Title: Hordeum vulgare Predicted protein (LOC123443424)

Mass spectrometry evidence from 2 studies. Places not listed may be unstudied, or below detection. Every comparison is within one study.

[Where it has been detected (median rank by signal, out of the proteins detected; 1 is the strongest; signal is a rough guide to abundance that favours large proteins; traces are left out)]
* shoot: #730 of 1800 (1 study)
* root: #1000 of 1900 (1 study)
* root tip: #2600 of 3900 (1 study)

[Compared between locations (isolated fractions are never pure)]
* shoot vs root, untreated — Hordeum vulgare — 1.7x higher (n=3)